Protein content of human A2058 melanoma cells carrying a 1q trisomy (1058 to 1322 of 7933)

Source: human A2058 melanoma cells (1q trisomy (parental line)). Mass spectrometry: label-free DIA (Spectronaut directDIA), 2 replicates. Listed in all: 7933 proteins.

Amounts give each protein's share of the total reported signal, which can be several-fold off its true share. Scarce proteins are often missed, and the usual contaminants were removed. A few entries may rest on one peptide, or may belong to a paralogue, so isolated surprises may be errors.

Tubulin gamma-1 chain (TUBG1): 0.018%; Kinesin-1 heavy chain (KIF5B): 0.018%; Phostensin (PPP1R18): 0.018%; BAG family molecular chaperone regulator 2 (BAG2): 0.018%; Glutamine--fructose-6-phosphate aminotransferase [isomerizing] 1 (GFPT1): 0.018%; Membrane-associated progesterone receptor component 1 (PGRMC1): 0.018%; La-related protein 1 (LARP1): 0.018%; Cytochrome b-c1 complex subunit 2, mitochondrial (UQCRC2): 0.018%; Apoptosis inhibitor 5 (API5): 0.018%.
Septin-11 (SEPTIN11): 0.018%; Replication protein A 70 kDa DNA-binding subunit (RPA1): 0.018%; Asparagine synthetase [glutamine-hydrolyzing] (ASNS): 0.018%; Polyribonucleotide nucleotidyltransferase 1, mitochondrial (PNPT1): 0.018%; Cytochrome b-c1 complex subunit 6, mitochondrial (UQCRH): 0.018%; Leucine-rich repeat-containing protein 47 (LRRC47): 0.018%; Cytochrome c oxidase assembly factor 6 homolog (COA6): 0.018%; Elongation factor Ts, mitochondrial (TSFM): 0.018%; Protein LSM12 (LSM12): 0.018%.
B-cell receptor-associated protein 31 (BCAP31): 0.018%; Cysteine and glycine-rich protein 1 (CSRP1): 0.018%; Cytochrome b-c1 complex subunit 9 (UQCR10): 0.018%; Procollagen galactosyltransferase 1 (COLGALT1): 0.018%; Ubiquitin-related modifier 1 (URM1): 0.018%; Small ribosomal subunit protein eS24 (RPS24): 0.018%; PR domain zinc finger protein 2 (PRDM2): 0.018%; Chondroitin sulfate proteoglycan 4 (CSPG4): 0.018%; E3 SUMO-protein ligase RanBP2 (RANBP2): 0.018%.
4-trimethylaminobutyraldehyde dehydrogenase (ALDH9A1): 0.018%; Inactive C-alpha-formylglycine-generating enzyme 2 (SUMF2): 0.018%; Sepiapterin reductase (SPR): 0.018%; Ezrin (EZR): 0.018%; Tyrosine-protein kinase CSK (CSK): 0.018%; Mitogen-activated protein kinase 1 (MAPK1): 0.018%; Apoptosis-inducing factor 1, mitochondrial (AIFM1): 0.018%; Twinfilin-1 (TWF1): 0.018%; Zinc phosphodiesterase ELAC protein 2 (ELAC2): 0.018%.
Acyl carrier protein, mitochondrial (NDUFAB1): 0.018%; Pre-rRNA-processing protein TSR1 homolog (TSR1): 0.018%; Rho guanine nucleotide exchange factor 2 (ARHGEF2): 0.018%; YTH domain-containing family protein 3 (YTHDF3): 0.018%; Eukaryotic translation initiation factor 4E (EIF4E): 0.018%; Apoptotic chromatin condensation inducer in the nucleus (ACIN1): 0.018%; Sorting nexin-1 (SNX1): 0.018%; AP-2 complex subunit beta (AP2B1): 0.018%; Chromobox protein homolog 1 (CBX1): 0.018%.
Probable rRNA-processing protein EBP2 (EBNA1BP2): 0.018%; Prefoldin subunit 3 (VBP1): 0.018%; Translation initiation factor eIF2B subunit alpha (EIF2B1): 0.018%; AP-1 complex subunit gamma-1 (AP1G1): 0.018%; Luc7-like protein 3 (LUC7L3): 0.018%; Ubiquitin-associated protein 2-like (UBAP2L): 0.018%; Solute carrier family 2, facilitated glucose transporter member 1 (SLC2A1): 0.018%; Far upstream element-binding protein 3 (FUBP3): 0.018%; Centromere protein F (CENPF): 0.018%.
PRA1 family protein 3 (ARL6IP5): 0.018%; Protein phosphatase 1G (PPM1G): 0.018%; Polyadenylate-binding protein-interacting protein 2 (PAIP2): 0.018%; Putative nucleoside diphosphate kinase (NME2P1): 0.018%; Transcription factor 23 (TCF23): 0.018%; Protein NipSnap homolog 2 (NIPSNAP2): 0.018%; Band 4.1-like protein 2 (EPB41L2): 0.018%; AP-1 complex subunit mu-2 (AP1M2): 0.018%; Elongin-C (ELOC): 0.018%.
GrpE protein homolog 1, mitochondrial (GRPEL1): 0.017%; ATP-binding cassette sub-family D member 3 (ABCD3): 0.017%; DnaJ homolog subfamily B member 11 (DNAJB11): 0.017%; 2',5'-phosphodiesterase 12 (PDE12): 0.017%; Nucleolar protein 56 (NOP56): 0.017%; Protein kinase C and casein kinase substrate in neurons protein 2 (PACSIN2): 0.017%; Vitamin K epoxide reductase complex subunit 1 (VKORC1): 0.017%; Protein transport protein Sec23A (SEC23A): 0.017%; Small nuclear ribonucleoprotein Sm D1 (SNRPD1): 0.017%.
Isopentenyl-diphosphate Delta-isomerase 1 (IDI1): 0.017%; Protein canopy homolog 2 (CNPY2): 0.017%; Double-stranded RNA-specific adenosine deaminase (ADAR): 0.017%; Signal peptidase complex subunit 2 (SPCS2): 0.017%; COP9 signalosome complex subunit 3 (COPS3): 0.017%; Coiled-coil-helix-coiled-coil-helix domain-containing protein 2 (CHCHD2): 0.017%; Saccharopine dehydrogenase-like oxidoreductase (SCCPDH): 0.017%; ATP-dependent RNA helicase DDX19A (DDX19A): 0.017%; Glutamate-rich WD repeat-containing protein 1 (GRWD1): 0.017%.
Nucleolar and coiled-body phosphoprotein 1 (NOLC1): 0.017%; Histone H2A type 2-C (H2AC20/H2AC18): 0.017%; Signal recognition particle receptor subunit beta (SRPRB): 0.017%; ATP synthase F(1) complex subunit epsilon, mitochondrial (ATP5F1E/ATP5F1EP2): 0.017%; Zinc finger CCCH domain-containing protein 13 (ZC3H13): 0.017%; PC4 and SFRS1-interacting protein (PSIP1): 0.017%; GTP:AMP phosphotransferase AK3, mitochondrial (AK3): 0.017%; General vesicular transport factor p115 (USO1): 0.017%; TAR DNA-binding protein 43 (TARDBP): 0.017%.
MICOS complex subunit MIC19 (CHCHD3): 0.017%; Dihydropteridine reductase (QDPR): 0.017%; RNA polymerase II-associated factor 1 homolog (PAF1): 0.017%; Ras GTPase-activating protein-binding protein 2 (G3BP2): 0.017%; Monofunctional C1-tetrahydrofolate synthase, mitochondrial (MTHFD1L): 0.017%; Transcription factor BTF3 (BTF3): 0.017%; Alpha-1B-glycoprotein (A1BG): 0.017%; Cleavage and polyadenylation specificity factor subunit 6 (CPSF6): 0.017%; Eukaryotic translation initiation factor 3 subunit M (EIF3M): 0.017%.
Casein kinase II subunit beta (CSNK2B): 0.017%; Protein transport protein Sec61 subunit gamma (SEC61G): 0.017%; Ras-related protein Rab-14 (RAB14): 0.017%; Nicotinamide N-methyltransferase (NNMT): 0.017%; Dynamin-2 (DNM2): 0.017%; Neutral amino acid transporter A (SLC1A4): 0.017%; mRNA turnover protein 4 homolog (MRTO4): 0.017%; Uncharacterized protein C1orf167 (C1orf167): 0.017%; Calpain small subunit 1 (CAPNS1): 0.017%.
Splicing factor U2AF 35 kDa subunit (U2AF1): 0.017%; Lamin-B2 (LMNB2): 0.017%; Rho-related GTP-binding protein RhoC (RHOC): 0.017%; Cleavage stimulation factor subunit 3 (CSTF3): 0.017%; E3 ubiquitin-protein ligase NEDD4 (NEDD4): 0.017%; Ubiquitin-conjugating enzyme E2 Z (UBE2Z): 0.017%; Thymidylate synthase (TYMS): 0.017%; NADH dehydrogenase [ubiquinone] 1 beta subcomplex subunit 11, mitochondrial (NDUFB11): 0.017%; 3-hydroxyisobutyrate dehydrogenase, mitochondrial (HIBADH): 0.017%.
V-type proton ATPase subunit C 1 (ATP6V1C1): 0.017%; THO complex subunit 2 (THOC2): 0.017%; Sorting nexin-8 (SNX8): 0.017%; CTP synthase 1 (CTPS1): 0.016%; Xaa-Pro aminopeptidase 1 (XPNPEP1): 0.016%; AP-1 complex subunit beta-1 (AP1B1): 0.016%; Structural maintenance of chromosomes protein 1A (SMC1A): 0.016%; ATP synthase F(0) complex subunit j, mitochondrial (ATP5MJ): 0.016%; Cation-dependent mannose-6-phosphate receptor (M6PR): 0.016%.
N-acetylneuraminate-9-phosphate synthase (NANS): 0.016%; Receptor tyrosine-protein kinase erbB-3 (ERBB3): 0.016%; Small ubiquitin-related modifier 1 (SUMO1): 0.016%; Inosine triphosphate pyrophosphatase (ITPA): 0.016%; Testin (TES): 0.016%; Sequestosome-1 (SQSTM1): 0.016%; RNA-splicing ligase RtcB homolog (RTCB): 0.016%; SNW domain-containing protein 1 (SNW1): 0.016%; Syntaxin-7 (STX7): 0.016%.
TIP41-like protein (TIPRL): 0.016%; RNA-binding protein 12 (RBM12): 0.016%; Nuclear pore complex protein Nup153 (NUP153): 0.016%; Carbonyl reductase [NADPH] 3 (CBR3): 0.016%; Cell division cycle and apoptosis regulator protein 1 (CCAR1): 0.016%; Double-strand break repair protein MRE11 (MRE11): 0.016%; Ras-related protein Rab-5C (RAB5C): 0.016%; DnaJ homolog subfamily C member 8 (DNAJC8): 0.016%; Phosphomevalonate kinase (PMVK): 0.016%.
Nuclear pore complex protein Nup133 (NUP133): 0.016%; Nuclear pore complex protein Nup98-Nup96 (NUP98): 0.016%; Phenylalanine--tRNA ligase beta subunit (FARSB): 0.016%; CD2 antigen cytoplasmic tail-binding protein 2 (CD2BP2): 0.016%; Eukaryotic translation initiation factor 4E-binding protein 1 (EIF4EBP1): 0.016%; Clathrin heavy chain 2 (CLTCL1): 0.016%; CD151 antigen (CD151): 0.016%; Platelet-activating factor acetylhydrolase IB subunit alpha2 (PAFAH1B2): 0.016%; Vesicle-trafficking protein SEC22b (SEC22B): 0.016%.
Phosphatidylinositol transfer protein beta isoform (PITPNB): 0.016%; Protein enabled homolog (ENAH): 0.016%; Cytoskeleton-associated protein 5 (CKAP5): 0.016%; Growth factor receptor-bound protein 2 (GRB2): 0.016%; Ribosome biogenesis protein BOP1 (BOP1): 0.016%; Protein SCO1 homolog, mitochondrial (SCO1): 0.016%; Vacuolar protein sorting-associated protein 52 homolog (VPS52): 0.016%; Putative lipid scramblase CLPTM1 (CLPTM1): 0.016%; Tripeptidyl-peptidase 1 (TPP1): 0.016%.
Dolichyl-diphosphooligosaccharide--protein glycosyltransferase subunit STT3B (STT3B): 0.016%; Biliverdin reductase A (BLVRA): 0.016%; Acid ceramidase (ASAH1): 0.016%; SAFB-like transcription modulator (SLTM): 0.016%; Heat shock 70 kDa protein 1-like (HSPA1L): 0.016%; Major vault protein (MVP): 0.016%; NADP-dependent malic enzyme (ME1): 0.016%; DnaJ homolog subfamily C member 13 (DNAJC13): 0.016%; Selenide, water dikinase 2 (SEPHS2): 0.016%.
Exosome RNA helicase MTR4 (MTREX): 0.016%; PDZ and LIM domain protein 7 (PDLIM7): 0.016%; Nuclear RNA export factor 1 (NXF1): 0.016%; Semaphorin-4B (SEMA4B): 0.016%; Myosin-11 (MYH11): 0.016%; Adenylosuccinate lyase (ADSL): 0.016%; Sorting nexin-2 (SNX2): 0.015%; GMP reductase 2 (GMPR2): 0.015%; Prefoldin subunit 2 (PFDN2): 0.015%.
Mitochondrial import receptor subunit TOM70 (TOMM70): 0.015%; GTPase-activating protein and VPS9 domain-containing protein 1 (GAPVD1): 0.015%; Eukaryotic peptide chain release factor GTP-binding subunit ERF3A (GSPT1): 0.015%; Oligoribonuclease, mitochondrial (REXO2): 0.015%; Small ribosomal subunit protein mS29 (DAP3): 0.015%; 26S proteasome non-ATPase regulatory subunit 12 (PSMD12): 0.015%; High mobility group protein B2 (HMGB2): 0.015%; Tetraspanin-10 (TSPAN10): 0.015%; Serine--tRNA ligase, cytoplasmic (SARS1): 0.015%.
Cytoplasmic dynein 1 light intermediate chain 2 (DYNC1LI2): 0.015%; Ribosome biogenesis protein BRX1 homolog (BRIX1): 0.015%; HEAT repeat-containing protein 1 (HEATR1): 0.015%; Spermine synthase (SMS): 0.015%; MOB kinase activator 1B (MOB1B/MOB1A): 0.015%; Protein PBDC1 (PBDC1): 0.015%; Sister chromatid cohesion protein PDS5 homolog B (PDS5B): 0.015%; WD repeat-containing protein 81 (WDR81): 0.015%; General transcription factor II-I (GTF2I): 0.015%.
FAS-associated factor 1 (FAF1): 0.015%; BUB3-interacting and GLEBS motif-containing protein ZNF207 (ZNF207): 0.015%; GDP-L-fucose synthase (GFUS): 0.015%; Fatty acid-binding protein, brain (FABP7): 0.015%; Delta-1-pyrroline-5-carboxylate synthase (ALDH18A1): 0.015%; SEC23-interacting protein (SEC23IP): 0.015%; Tetratricopeptide repeat protein 1 (TTC1): 0.015%; Serine/threonine-protein phosphatase 4 catalytic subunit (PPP4C): 0.015%; NudC domain-containing protein 1 (NUDCD1): 0.015%.
cAMP-regulated phosphoprotein 19 (ARPP19): 0.015%; Beta-enolase (ENO3): 0.015%; Programmed cell death 6-interacting protein (PDCD6IP): 0.015%; Glycogen phosphorylase, liver form (PYGL): 0.015%; Oligosaccharyltransferase complex subunit OSTC (OSTC): 0.015%; Small ubiquitin-related modifier 2 (SUMO2): 0.015%; UDP-glucose 4-epimerase (GALE): 0.015%; dCTP pyrophosphatase 1 (DCTPP1): 0.015%; Transmembrane 9 superfamily member 2 (TM9SF2): 0.015%.
RNA-binding protein with serine-rich domain 1 (RNPS1): 0.015%; Endothelial differentiation-related factor 1 (EDF1): 0.015%; AP-1 complex subunit mu-1 (AP1M1): 0.015%; Uroporphyrinogen decarboxylase (UROD): 0.015%; Membrane-associated progesterone receptor component 2 (PGRMC2): 0.015%; Dual specificity protein phosphatase 3 (DUSP3): 0.015%; MYG1 exonuclease (MYG1): 0.015%; Sorting nexin-12 (SNX12): 0.015%; UDP-N-acetylhexosamine pyrophosphorylase-like protein 1 (UAP1L1): 0.015%.
Palmitoyl-protein thioesterase 1 (PPT1): 0.015%; Catenin alpha-1 (CTNNA1): 0.015%; Glycerol-3-phosphate dehydrogenase, mitochondrial (GPD2): 0.015%; ATP-dependent RNA helicase DHX30 (DHX30): 0.015%; ATP synthase F(0) complex subunit k, mitochondrial (ATP5MK): 0.015%; Catenin delta-1 (CTNND1): 0.015%; pre-rRNA 2'-O-ribose RNA methyltransferase FTSJ3 (FTSJ3): 0.015%; Centrosomal protein of 170 kDa (CEP170): 0.015%; Treacle protein (TCOF1): 0.015%.
Myoferlin (MYOF): 0.015%; 3-ketoacyl-CoA thiolase, mitochondrial (ACAA2): 0.015%; Double-stranded RNA-binding protein Staufen homolog 1 (STAU1): 0.015%; Caldesmon (CALD1): 0.015%; HLA class I histocompatibility antigen, A alpha chain (HLA-A): 0.015%; Reticulocalbin-2 (RCN2): 0.015%; Coatomer subunit zeta-1 (COPZ1): 0.015%; Mitochondrial import inner membrane translocase subunit TIM44 (TIMM44): 0.015%; EH domain-containing protein 4 (EHD4): 0.015%.
Protein TFG (TFG): 0.015%; Ethylmalonyl-CoA decarboxylase (ECHDC1): 0.015%; Protein mago nashi homolog 2 (MAGOHB): 0.015%; Scaffold protein ILK (ILK): 0.015%; Kinesin-like protein KIF22 (KIF22): 0.015%; Sorting and assembly machinery component 50 homolog (SAMM50): 0.015%; Translin-associated protein X (TSNAX): 0.015%; Inorganic pyrophosphatase 2, mitochondrial (PPA2): 0.014%; THO complex subunit 4 (ALYREF): 0.014%.
Casein kinase II subunit alpha (CSNK2A1): 0.014%; Protein HGH1 homolog (HGH1): 0.014%; Large ribosomal subunit protein bL12m (MRPL12): 0.014%; Complement C3 (C3): 0.014%; Uridine 5'-monophosphate synthase (UMPS): 0.014%; cAMP-dependent protein kinase catalytic subunit alpha (PRKACA): 0.014%; Parafibromin (CDC73): 0.014%; Gamma-glutamylcyclotransferase (GGCT): 0.014%; Serine/threonine-protein kinase PAK 2 (PAK2): 0.014%.
Ubiquitin-like domain-containing CTD phosphatase 1 (UBLCP1): 0.014%; Importin subunit alpha-7 (KPNA6): 0.014%; Sorting nexin-5 (SNX5): 0.014%; Retinol dehydrogenase 11 (RDH11): 0.014%.